Rattus norvegicus Cend1 – Cell cycle exit and neuronal differentiation protein 1

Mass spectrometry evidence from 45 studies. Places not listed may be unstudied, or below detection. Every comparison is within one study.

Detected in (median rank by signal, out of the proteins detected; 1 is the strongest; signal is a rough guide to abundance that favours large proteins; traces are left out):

- cerebral cortex	rank 23 of 3900 (1 study)
- lateral septum	rank 150 of 3800 (1 study)
- spinal dorsal horn	rank 120 of 1700 (1 study)
- spinal cord	rank 310 of 5500 (4 studies, 170 to 800)
- cerebellar white matter	rank 340 of 4900 (1 study)
- cerebellum molecular layer	rank 360 of 5100 (1 study)
- hippocampus	rank 330 of 4200 (10 studies, middle half 210 to 390)
- retina	rank 170 of 690 (1 study)
- brain	rank 410 of 3200 (9 studies, middle half 170 to 1000)
- nucleus accumbens	rank 560 of 5900 (2 studies, 480 to 630)
- medial prefrontal cortex	rank 520 of 4500 (1 study)
- neocortex	rank 560 of 3300 (1 study)
- trigeminal ganglion	rank 780 of 4800 (1 study)
- visual cortex	rank 560 of 1900 (1 study)
- cortical neurons	rank 830 of 3300 (2 studies, 730 to 930)
- frontal cortex	rank 1200 of 5800 (2 studies, 1100 to 1300)
- cochlea	rank 830 of 2000 (1 study)
- neurointermediate lobe of pituitary	rank 1800 of 7400 (2 studies, 1400 to 2200)
- heart	rank 2100 of 4300 (2 studies, 1300 to 2900)

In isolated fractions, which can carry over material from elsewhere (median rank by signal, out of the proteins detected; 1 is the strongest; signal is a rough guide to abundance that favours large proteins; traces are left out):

- hippocampus, synaptoneurosomes	rank 480 of 3800 (1 study)
- frontal cortex, synaptosomes	rank 810 of 6700 (1 study)
- hippocampus, synaptosomes	rank 470 of 2100 (1 study)
- brain, synaptic vesicles	rank 650 of 3200 (1 study)
- cultured neurons, membranes	rank 640 of 2300 (1 study)

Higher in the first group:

- spontaneously hypertensive vs Wistar Kyoto rats, both 40 weeks old [frontal cortex of 40-week-old rats]: 1.7-fold (n=4)

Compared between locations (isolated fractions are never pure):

- synaptic vesicle fraction vs synaptosome fraction [Rattus norvegicus brain]: 17-fold lower (n=3)